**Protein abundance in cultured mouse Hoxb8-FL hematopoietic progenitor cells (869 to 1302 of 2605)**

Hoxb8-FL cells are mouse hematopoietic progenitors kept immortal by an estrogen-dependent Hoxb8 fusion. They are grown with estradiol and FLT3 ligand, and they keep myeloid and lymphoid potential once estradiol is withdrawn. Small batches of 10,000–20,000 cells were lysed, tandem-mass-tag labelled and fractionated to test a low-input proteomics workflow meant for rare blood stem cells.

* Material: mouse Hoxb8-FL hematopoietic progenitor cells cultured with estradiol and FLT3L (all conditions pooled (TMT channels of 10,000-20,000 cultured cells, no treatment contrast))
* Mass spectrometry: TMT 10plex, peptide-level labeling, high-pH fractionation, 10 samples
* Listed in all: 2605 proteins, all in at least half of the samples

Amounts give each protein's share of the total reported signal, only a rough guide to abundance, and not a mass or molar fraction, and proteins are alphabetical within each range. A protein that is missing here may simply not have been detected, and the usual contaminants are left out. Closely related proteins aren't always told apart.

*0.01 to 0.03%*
Aacs; Abcf2; Acaa1a; Acp1; Acsf2; Adk; Adrm1; Adss1; Adss2; Aifm1; Aimp1; Aip; Akap13; Akr1a1; Aldh4a1.
Alyref; Anks1a; Anp32a; Anxa7; Ap1m1; Ap2b1; Ap2m1; Apeh; Apobr; Arf4; Arhgef1; Arid1a; Arl6ip5; Arpc3; Atl3.
Atp5me; Atp6v0d1; Atrx; Bcas2; Bcl2l13; Btf3; Btk; Bzw2; C1qbp; C4b; Capza2; Casp8; Cbfb; Ccar1; Ccdc12.
Cd34; Cdk4; Cdkn2c; Cert1; Cherp; Chlsn; Chmp1b1; Ciapin1; Cisd2; Ckap4; Cks1b; Cluh; Cmpk1; Cnot1; Cnpy3.
Copb1; Copg1; Cops4; Cops5; Cox14; Cox7c; Cpt1a; Creld2; Crip1; Crlf3; Csnk2a1; Csrp1; Ctcf; Ctnnbl1; Ctps1.
Ctsa; Cul2; Cwc15; Cyb5b; Cycs; Dad1; Dcps; Dctn1; Dctn2; Ddt; Ddx39a; Ddx42; Decr1; Dgkz; Diaph1.
Dis3; Dnaja1; Dnajc10; Dnajc11; Dnajc2; Dnph1; Dnttip2; Dock11; Dpf2; Drg1; Dtymk; Dync1i2; Dynll2; Ech1; Eci1.
Ecpas; Eef2k; Efemp1; Ehd4; Eif1; Eif3e; Eif3k; Eif3m; Eif5; Eif5b; Eif6; Elf1; Elmo1; Eloc; Eml4.
Epb41l2; Ergic1; Ero1a; Faf1; Fam136a; Fhl3; Fkbp8; Fmr1; Fth1; Ftl1; Gars1; Gatad2b; Gcn1; Gfpt1; Gls.
Gmds; Gmpr2; Gnai2; Gnai3; Gnb2; Gng12; Gnl3; Gpd2; Gps1; Grn; Grpel1; Grwd1; Gtf2f1; Gtf2f2; Gtf2i.
Gtpbp4; H2bc26; H3c1; H3c2; Hars1; Hat1; Hdgfl2; Hells; Hexim1; Hibch; Hint1; Hmga2; Hmgb3; Hmgcs1; Hmox2.
Hsd17b11; Hsd17b4; Hspa1b; Ide; Igf2r; Ilf2; Ilk; Impa1; Impa2; Itga4; Itgal; Jpt2; Jup; Kdelr1; Kdm1a.
Kif5b; Kpna2; Lamp1; Lamp2; Lap3; Ldhb; Limd2; Lnpep; Lonp1; Lrrc47; Lsm6; Lsm8; Luc7l; Lyz1; Macf1.
Mad2l1; Magt1; Man2b1; Manba; Mapk1; Mapk14; Mapre2; Mat2b; Mbd3; Mcmbp; Me2; Metap1; Mical1; Micos13; Mif.
Mndal; Mogs; Mrpl12; Msra; Mt2; Mtap; Mydgf; Naa50; Nampt; Nap1l4; Napa; Ncapd2; Ncaph; Ncbp1; Ncbp2.
Ncf2; Ncstn; Ndufa10; Ndufa12; Ndufa8; Ndufa9; Ndufb5; Ndufs7; Ndufv1; Nedd8; Nfs1; Nhp2; Nifk; Nipsnap3b; Nme2.
Nmral1; Nmt1; Noc2l; Nosip; Nup133; Nup155; Nup214; Nup54; Ogfr; Ogt; P4ha1; Pacsin2; Pbdc1; Pbk; Pcbp2.
Pccb; Pcmt1; Pcnp; Pdcd11; Pdcd5; Pds5a; Pes1; Pfdn1; Pfdn2; Pfkp; Pgm2; Pgp; Pgrmc1; Phf5a; Phf6.
Pin1; Pin4; Pitpna; Pla2g4a; Plaa; Plod3; Plrg1; Pola2; Polr2b; Polr2h; Ppa2; Ppan; Ppie; Ppil1; Ppm1f.
Ppp2ca; Prdx3; Prkar2b; Prkcd; Prmt5; Prpf31; Prpf4; Prps1; Psmb10; Psmb2; Psmb9; Psmd4; Psmd7; Psmd8; Psme2.
Psme3; Ptbp3; Ptgr1; Ptk2b; Pura; Pxn; Pygb; Qars1; Qdpr; Rab10; Rab44; Rab5c; Rab6a; Rab8a; Rac1.
Rac2; Rad21; Rad50; Ranbp3; Rbm26; Rcc1; Rcn2; Rfc4; Rhog; Ripk3; Rnaseh2a; Rnmt; Rpa2; Rpl14; Rpl19.
Rpl35; Rplp1; Rps25; Rps26; Rps27; Rrs1; Sarnp; Sars1; Sart3; Scly; Sdhaf2; Sec13; Sec22b; Sec23b; Sec31a.
Seh1l; Septin11; Serf2; Serpinf1; Sf1; Sf3b6; Sfxn1; Skp1; Slc25a1; Slc25a4; Sltm; Smap; Smarcc2; Smarcd2; Snrnp40.
Snrpd3; Snrpg; Snw1; Snx1; Snx2; Spcs3; Srp68; Srprb; Srrm1; Srsf10; Srsf9; Ssr3; Ssr4; Stap1; Stom.
Sugt1; Supt6h; Syk; Sympk; Sypl1; Tap2; Tbca; Tfam; Thyn1; Timm13; Timm44; Timm8a1; Tm9sf2; Tm9sf3; Tma7.
Tmem106b; Tmem30a; Tmod3; Tmpo; Tnpo1; Tomm40; Tor1aip1; Tpd52l2; Trir; Twf2; Txndc12; Txndc5; Txnrd1; U2surp; Uba52.
Uba6; Ubap2; Ube2d3; Ube2l3; Ube2v1; Ubxn1; Uqcrfs1; Usp39; Utp15; Utp20; Vamp3; Vasp; Vav1; Vav3; Vps29.
Wbp11; Wdr43; Wdr5; Wdr6; Xpnpep1; Xpo5; Ybx1; Ybx3; Ythdf2; Zc3h11a; Zc3h15; Zmpste24; Znf22; Zranb2.